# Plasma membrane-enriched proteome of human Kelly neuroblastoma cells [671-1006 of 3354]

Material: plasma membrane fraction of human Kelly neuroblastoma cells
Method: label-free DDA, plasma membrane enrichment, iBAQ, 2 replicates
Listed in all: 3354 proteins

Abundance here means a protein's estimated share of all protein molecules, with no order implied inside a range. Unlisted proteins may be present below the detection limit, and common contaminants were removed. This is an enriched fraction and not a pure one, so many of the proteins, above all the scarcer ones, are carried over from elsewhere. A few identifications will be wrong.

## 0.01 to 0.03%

| Gene | Accession | Annotated in |
| --- | --- | --- |
| AAAS | Q9NRG9 | nucleus and nuclear pore complex |
| ABHD12 | Q8N2K0 | endoplasmic reticulum |
| ABHD17A | Q96GS6 | cell membrane and endosome membrane |
| ABHD17B | Q5VST6 | cell membrane and recycling endosome membrane |
| ACLY | P53396 | cytoplasm and cytosol |
| ACO2 | Q99798 | mitochondrion |
| AFG3L2 | Q9Y4W6 | mitochondrion |
| AGPS | O00116 | peroxisome |
| AIMP1 | Q12904 | nucleus and cytoplasm |
| AIMP2 | Q13155 | cytoplasm and cytosol |
| AKAP1 | Q92667 | mitochondrion |
| ALCAM | Q13740 | cell membrane and cell projection |
| ALG3 | Q92685 | endoplasmic reticulum |
| ANKRD46 | Q86W74 | membrane |
| ANO6 | Q4KMQ2 | cell membrane |
| ANP32E | Q9BTT0 | cytoplasm and nucleus |
| AP2A1 | O95782 | cell membrane and membrane |
| APP | P05067 | cell membrane and membrane |
| ARF1/ARF3 | P84077 | Golgi and synapse |
| ARF4 | P18085 | Golgi and membrane |
| ARF5 | P84085 | Golgi and cytoplasm |
| ARF6 | P62330 | cytoplasm and cytosol |
| ARL8A | Q96BM9 | late endosome membrane and lysosome |
| ARMCX3 | Q9UH62 | mitochondrion and cytoplasm |
| ARPC5 | O15511 | cytoplasm and cytoskeleton |
| ATL1 | Q8WXF7 | endoplasmic reticulum and Golgi |
| ATL3 | Q6DD88 | endoplasmic reticulum |
| ATP11C | Q8NB49 | cell membrane and endoplasmic reticulum |
| ATP13A1 | Q9HD20 | endoplasmic reticulum |
| ATP2B4 | P23634 | cell membrane and cell projection |
| ATP2C1 | P98194 | Golgi |
| ATP6V1C1 | P21283 | cytoplasmic vesicle and secretory vesicle |
| ATXN10 | Q9UBB4 | cytoplasm and perinuclear region |
| AUP1 | Q9Y679 | endoplasmic reticulum and lipid droplet |
| B3GAT3 | O94766 | Golgi |
| BCAT1 | P54687 | cytoplasm |
| BCL2L13 | Q9BXK5 | mitochondrion and nucleus |
| BOLA2 | Q9H3K6 | cytoplasm and nucleus |
| BPNT2 | Q9NX62 | Golgi |
| BRI3BP | Q8WY22 | mitochondrion |
| BTF3L4 | Q96K17 |  |
| C6orf120 | Q7Z4R8 | secreted |
| CAPZA2 | P47755 |  |
| CCDC134 | Q9H6E4 | endoplasmic reticulum and secreted |
| CCNY | Q8ND76 | cell membrane and nucleus |
| CD47 | Q08722 | cell membrane |
| CDIPT | O14735 | endoplasmic reticulum and cell membrane |
| CDK1 | P06493 | nucleus and cytoplasm |
| CDK6 | Q00534 | cytoplasm and nucleus |
| CDS2 | O95674 | endoplasmic reticulum |
| CEND1 | Q8N111 | membrane |
| CHMP4B | Q9H444 | cytoplasm and cytosol |
| CHMP5 | Q9NZZ3 | cytoplasm and cytosol |
| CHMP6 | Q96FZ7 | endomembrane system and endosome membrane |
| CIRBP | Q14011 | nucleus and nucleoplasm |
| CLCN7 | P51798 | lysosome |
| CLPTM1L | Q96KA5 | endoplasmic reticulum |
| CLTA | P09496 | cytoplasmic vesicle membrane and membrane |
| CMC2 | Q9NRP2 | mitochondrion |
| CMPK1 | P30085 | nucleus and cytoplasm |
| CMTM7 | Q96FZ5 | membrane |
| COA4 | Q9NYJ1 | mitochondrion |
| COA6 | Q5JTJ3 | mitochondrion |
| COX6C | P09669 | mitochondrion |
| COX7A2L | O14548 | mitochondrion |
| CPD | O75976 | cell membrane |
| CPNE1 | Q99829 | nucleus and cytoplasm |
| CPOX | P36551 | mitochondrion |
| CPVL | Q9H3G5 |  |
| CRB2 | Q5IJ48 | apical cell membrane and cytoplasm |
| CSNK2A1/CSNK2A3 | P68400 | nucleus |
| CXADR | P78310 | cell membrane and basolateral cell membrane |
| CYB5R1 | Q9UHQ9 | membrane |
| DHCR7 | Q9UBM7 | endoplasmic reticulum |
| DHRS7 | Q9Y394 | endoplasmic reticulum |
| DLAT | P10515 | mitochondrion |
| DNAJC11 | Q9NVH1 | mitochondrion |
| DNAJC13 | O75165 | early endosome and early endosome membrane |
| DRAM2 | Q6UX65 | lysosome and photoreceptor inner segment |
| EEF1G | P26641 |  |
| ELMOD2 | Q8IZ81 |  |
| ELOB | Q15370 | nucleus |
| ELOVL5 | Q9NYP7 | endoplasmic reticulum and cell projection |
| EMC4 | Q5J8M3 | endoplasmic reticulum |
| EMC6 | Q9BV81 | endoplasmic reticulum |
| EMC7 | Q9NPA0 | endoplasmic reticulum |
| EMC8 | O43402 | endoplasmic reticulum |
| EMD | P50402 | nucleus |
| ENOPH1 | Q9UHY7 | cytoplasm and nucleus |
| EPHA2 | P29317 | cell membrane and cell projection |
| EPHB2 | P29323 | cell membrane and cell projection |
| EPHB3 | P54753 | cell membrane and cell projection |
| EPRS1 | P07814 | cytoplasm and cytosol |
| ERGIC2 | Q96RQ1 | endoplasmic reticulum and Golgi |
| ERH | P84090 | nucleus |
| ERLEC1 | Q96DZ1 | endoplasmic reticulum |
| EZR | P15311 | apical cell membrane and cell projection |
| FAM177A1 | Q8N128 |  |
| FAM20B | O75063 | Golgi |
| FAM241B | Q96D05 | membrane |
| FARSA | Q9Y285 | cytoplasm |
| FH | P07954 | mitochondrion and cytoplasm |
| FIBP | O43427 | nucleus and endomembrane system |
| FKBP4 | Q02790 | cytoplasm and cytosol |
| FUS | P35637 | nucleus |
| FUT8 | Q9BYC5 | Golgi |
| GAA | P10253 | lysosome |
| GABARAPL2 | P60520 | cytoplasmic vesicle and autophagosome |
| GLMP | Q8WWB7 | lysosome |
| GNAZ | P19086 | membrane |
| GPC6 | Q9Y625 | cell membrane and secreted |
| GPD2 | P43304 | mitochondrion |
| GPI | P06744 | cytoplasm and secreted |
| GPRC5C | Q9NQ84 | cell membrane and cytoplasmic vesicle membrane |
| GPRIN1 | Q7Z2K8 | cell membrane and cell projection |
| H2AC18/H2AC20 | Q6FI13 | nucleus and chromosome |
| H2BC21/H2BC3/H2BC17/… | Q16778 | nucleus and chromosome |
| HAX1 | O00165 | mitochondrion and endoplasmic reticulum |
| HCCS | P53701 | mitochondrion and membrane |
| HIGD1A | Q9Y241 | mitochondrion |
| HMGB2 | P26583 | nucleus and chromosome |
| HNRNPA0 | Q13151 | nucleus |
| HNRNPH1 | P31943 | nucleus and nucleoplasm |
| HSBP1 | O75506 | nucleus |
| HSD17B11 | Q8NBQ5 | endoplasmic reticulum and lipid droplet |
| HSPA6/HSPA7 | P17066 |  |
| HSPH1 | Q92598 | cytoplasm |
| IGF2R | P11717 | Golgi and endosome membrane |
| IMPDH2 | P12268 | cytoplasm and nucleus |
| ISOC1 | Q96CN7 |  |
| ITM2B | Q9Y287 | Golgi and cell membrane |
| JAGN1 | Q8N5M9 | endoplasmic reticulum |
| JPT1 | Q9UK76 | nucleus and cytoplasm |
| KHDRBS1 | Q07666 | nucleus and cytoplasm |
| KIDINS220 | Q9ULH0 | membrane and late endosome |
| KPNA2 | P52292 | cytoplasm and nucleus |
| KRAS | P01116 | cell membrane and endomembrane system |
| LCLAT1 | Q6UWP7 | endoplasmic reticulum |
| LETM1 | O95202 | mitochondrion |
| LMNB1 | P20700 | nucleus |
| LPCAT1 | Q8NF37 | endoplasmic reticulum and Golgi |
| LPCAT3 | Q6P1A2 | endoplasmic reticulum |
| LRP1 | Q07954 | cell membrane and membrane |
| LRPPRC | P42704 | mitochondrion and nucleus |
| LSG1 | Q9H089 | cytoplasm and endoplasmic reticulum |
| LUC7L2 | Q9Y383 | nucleus and nucleoplasm |
| MAN1A2 | O60476 | Golgi |
| MAP1B | P46821 | cytoplasm and cytoskeleton |
| MARCHF5 | Q9NX47 | mitochondrion and endoplasmic reticulum |
| MARVELD1 | Q9BSK0 | cell membrane and cytoplasm |
| MDK | P21741 | secreted |
| MESD | Q14696 | endoplasmic reticulum |
| MPP2 | Q14168 | cytoplasm and cytoskeleton |
| MPZL1 | O95297 | membrane |
| MT-CO3 | P00414 | mitochondrion |
| MT-ND4 | P03905 | mitochondrion |
| MTDH | Q86UE4 | endoplasmic reticulum and nucleus |
| MTFP1 | Q9UDX5 | mitochondrion |
| MTHFD1 | P11586 | cytoplasm |
| MYADM | Q96S97 | membrane |
| MYH10 | P35580 | cell projection and lamellipodium |
| MYL6 | P60660 |  |
| MYL6B | P14649 |  |
| NCBP2AS2 | Q69YL0 |  |
| NDC1 | Q9BTX1 | nucleus and nuclear pore complex |
| NDUFA10 | O95299 | mitochondrion |
| NDUFA11 | Q86Y39 | mitochondrion |
| NDUFA3 | O95167 | mitochondrion |
| NDUFA9 | Q16795 | mitochondrion |
| NDUFAF2 | Q8N183 | mitochondrion |
| NDUFAF4 | Q9P032 | mitochondrion and membrane |
| NDUFB11 | Q9NX14 | mitochondrion |
| NDUFB3 | O43676 | mitochondrion |
| NDUFB6 | O95139 | mitochondrion |
| NDUFB8 | O95169 | mitochondrion |
| NDUFB9 | Q9Y6M9 | mitochondrion |
| NDUFS1 | P28331 | mitochondrion |
| NDUFS6 | O75380 | mitochondrion |
| NDUFS7 | O75251 | mitochondrion |
| NDUFS8 | O00217 | mitochondrion |
| NDUFV2 | P19404 | mitochondrion |
| NOMO1 | Q15155 | endoplasmic reticulum |
| NONO | Q15233 | nucleus and nucleolus |
| NT5C3A | Q9H0P0 | cytoplasm and endoplasmic reticulum |
| NUCB2 | P80303 | Golgi and membrane |
| OCC1 | Q8TAD7 |  |
| OCIAD2 | Q56VL3 | endosome and mitochondrion |
| ODR4 | Q5SWX8 | membrane |
| OGFOD3 | Q6PK18 | membrane |
| ORMDL2 | Q53FV1 | endoplasmic reticulum |
| ORMDL3 | Q8N138 | endoplasmic reticulum |
| PACSIN3 | Q9UKS6 | cytoplasm and cell membrane |
| PAICS | P22234 |  |
| PALM3 | A6NDB9 | cytoplasm and cell membrane |
| PALS1 | Q8N3R9 | Golgi and cell membrane |
| PCBP1 | Q15365 | nucleus and cytoplasm |
| PCYOX1 | Q9UHG3 | lysosome |
| PDE2A | O00408 | cell membrane and mitochondrion |
| PDGFRB | P09619 | cell membrane and cytoplasmic vesicle |
| PDHA1 | P08559 | mitochondrion |
| PDHB | P11177 | mitochondrion |
| PFDN4 | Q9NQP4 | nucleus and cytoplasm |
| PFDN6 | O15212 |  |
| PI4K2A | Q9BTU6 | Golgi and membrane raft |
| PIGS | Q96S52 | endoplasmic reticulum |
| PIGU | Q9H490 | endoplasmic reticulum |
| PIP4P2 | Q8N4L2 | late endosome membrane and lysosome |
| PITPNB | P48739 | Golgi and endoplasmic reticulum |
| PODXL | O00592 | apical cell membrane and cell projection |
| POLR3H | Q9Y535 | nucleus |
| PPP2R1A | P30153 | cytoplasm and nucleus |
| PRDX6 | P30041 | cytoplasm and lysosome |
| PRPS1 | P60891 |  |
| PSEN1 | P49768 | endoplasmic reticulum and Golgi |
| PSEN2 | P49810 | endoplasmic reticulum and Golgi |
| PSMA5 | P28066 | cytoplasm and nucleus |
| PSMB2 | P49721 | cytoplasm and nucleus |
| PTGFRN | Q9P2B2 | endoplasmic reticulum and Golgi |
| PTP4A2 | Q12974 | cell membrane and early endosome |
| PTPN1 | P18031 | endoplasmic reticulum |
| PTPRF | P10586 | membrane |
| QSOX2 | Q6ZRP7 | membrane and secreted |
| RAB11B | Q15907 | recycling endosome membrane and cytoplasmic vesicle |
| RAB18 | Q9NP72 | endoplasmic reticulum and Golgi |
| RAB39A | Q14964 | cell membrane and cytoplasmic vesicle |
| RAB3C | Q96E17 | cell membrane |
| RAB5B | P61020 | cell membrane and early endosome membrane |
| RAB6B | Q9NRW1 | Golgi and endoplasmic reticulum |
| RAB8A | P61006 | cell membrane and Golgi |
| RAP2A | P10114 | midbody and cell projection |
| RDX | P35241 | cell membrane and cytoplasm |
| RELL1 | Q8IUW5 | cell membrane |
| RETREG3 | Q86VR2 | endoplasmic reticulum |
| RHEB | Q15382 | endomembrane system and lysosome |
| RHOT1 | Q8IXI2 | mitochondrion |
| RHOT2 | Q8IXI1 | mitochondrion |
| RP2 | O75695 | cell membrane and cell projection |
| RPL34 | P49207 | cytoplasm and cytosol |
| RPS17 | P08708 | cytoplasm and nucleus |
| RPS26/RPS26P11 | P62854 | cytoplasm and cytosol |
| RTL1 | A6NKG5 | membrane |
| RUVBL1 | Q9Y265 | nucleus and nucleoplasm |
| SAMM50 | Q9Y512 | mitochondrion and cytoplasm |
| SCARB1 | Q8WTV0 | cell membrane and membrane |
| SDC1 | P18827 | membrane and secreted |
| SDHB | P21912 | mitochondrion |
| SELENOT | P62341 | endoplasmic reticulum |
| SEPTIN11 | Q9NVA2 | cytoplasm and cytoskeleton |
| SEPTIN9 | Q9UHD8 | cytoplasm and cytoskeleton |
| SERBP1 | Q8NC51 | cytoplasm and nucleus |
| SEZ6L2 | Q6UXD5 | cell membrane and endoplasmic reticulum |
| SFT2D2 | O95562 | membrane |
| SGPL1 | O95470 | endoplasmic reticulum |
| SLC12A2 | P55011 | basolateral cell membrane |
| SLC18A1 | P54219 | cytoplasmic vesicle and secretory vesicle membrane |
| SLC18A2 | Q05940 | cytoplasmic vesicle and secretory vesicle |
| SLC1A4 | P43007 | membrane and melanosome |
| SLC25A10 | Q9UBX3 | mitochondrion |
| SLC25A15 | Q9Y619 | mitochondrion |
| SLC30A7 | Q8NEW0 | Golgi and cytoplasmic vesicle |
| SLC35B2 | Q8TB61 | Golgi |
| SLC35F6 | Q8N357 | mitochondrion and lysosome |
| SLC38A1 | Q9H2H9 | cell membrane |
| SLC38A5 | Q8WUX1 | cell membrane |
| SLC39A10 | Q9ULF5 | cell membrane and apical cell membrane |
| SLC4A8 | Q2Y0W8 | apical cell membrane and basolateral cell membrane |
| SLC7A2 | P52569 | cell membrane |
| SLC7A6 | Q92536 | cell membrane |
| SNRNP40 | Q96DI7 | nucleus |
| SNRPC | P09234 | nucleus |
| SNRPD2 | P62316 | cytoplasm and cytosol |
| SNX27 | Q96L92 | early endosome membrane and cytoplasm |
| SNX3 | O60493 | early endosome and cytoplasmic vesicle |
| SORT1 | Q99523 | Golgi and endosome membrane |
| SPRYD7 | Q5W111 |  |
| SPTLC1 | O15269 | endoplasmic reticulum |
| SPTLC2 | O15270 | endoplasmic reticulum |
| SRP14 | P37108 | cytoplasm |
| SRSF1 | Q07955 | cytoplasm and nucleus |
| SRSF7 | Q16629 | nucleus and cytoplasm |
| STARD3NL | O95772 | late endosome membrane |
| STIP1 | P31948 | cytoplasm and nucleus |
| STMN2 | Q93045 | cytoplasm and perinuclear region |
| STX2 | P32856 | membrane |
| SYP | P08247 | cytoplasmic vesicle and secretory vesicle |
| TAGLN2 | P37802 |  |
| TBL2 | Q9Y4P3 |  |
| TFAM | Q00059 | mitochondrion |
| TH | P07101 | cytoplasm and perinuclear region |
| THEM6 | Q8WUY1 | secreted |
| TIMM8A | O60220 | mitochondrion |
| TKT | P29401 |  |
| TMCO1 | Q9UM00 | endoplasmic reticulum and Golgi |
| TMED1 | Q13445 | cell membrane and endoplasmic reticulum |
| TMEM11 | P17152 | mitochondrion |
| TMEM120A | Q9BXJ8 | cell membrane and nucleus |
| TMEM30A | Q9NV96 | membrane and cell membrane |
| TMEM41A | Q96HV5 | membrane |
| TMEM50A | O95807 | membrane |
| TMEM70 | Q9BUB7 | mitochondrion |
| TMEM87A | Q8NBN3 | cell membrane and Golgi |
| TMPO | P42166 | nucleus and chromosome |
| TMUB1 | Q9BVT8 | membrane and postsynaptic cell membrane |
| TMX2 | Q9Y320 | endoplasmic reticulum and mitochondrion |
| TOR1AIP1 | Q5JTV8 | nucleus |
| TPD52L2 | O43399 |  |
| TPI1 | P60174 | cytoplasm |
| TPM3 | P06753 | cytoplasm and cytoskeleton |
| TRIM28 | Q13263 | nucleus |
| TSPAN14 | Q8NG11 | cell membrane |
| TSPAN15 | O95858 | cell membrane and late endosome membrane |
| TSPAN4 | O14817 | cell membrane |
| TSPAN9 | O75954 | membrane |
| TUBA1C | Q9BQE3 | cytoplasm and cytoskeleton |
| TUFM | P49411 | mitochondrion |
| TUSC3 | Q13454 | endoplasmic reticulum |
| TXNDC12 | O95881 | endoplasmic reticulum |
| UBE2D3/UBE2D2 | P61077 | cell membrane and endosome membrane |
| UBE2I | P63279 | nucleus and cytoplasm |
| UBTD2 | Q8WUN7 | cytoplasm |
| UFM1 | P61960 | nucleus and cytoplasm |
| UQCR10 | Q9UDW1 | mitochondrion |
| VAMP4 | O75379 | Golgi |
| VANGL2 | Q9ULK5 | cell membrane |
| VAT1 | Q99536 | cytoplasm and mitochondrion |
| VMP1 | Q96GC9 | endoplasmic reticulum and cell membrane |
| VPS35 | Q96QK1 | cytoplasm and membrane |
| VRK1 | Q99986 | nucleus and cytoplasm |
| VTI1B | Q9UEU0 | early endosome membrane and late endosome membrane |
| WDR1 | O75083 | cytoplasm and cytoskeleton |
| XPO1 | O14980 | cytoplasm and nucleus |
| XPR1 | Q9UBH6 | cell membrane |
| XRCC6 | P12956 | nucleus and chromosome |
| YBX1 | P67809 | cytoplasm and nucleus |
| YIPF4 | Q9BSR8 | Golgi |
| ZFPL1 | O95159 | Golgi |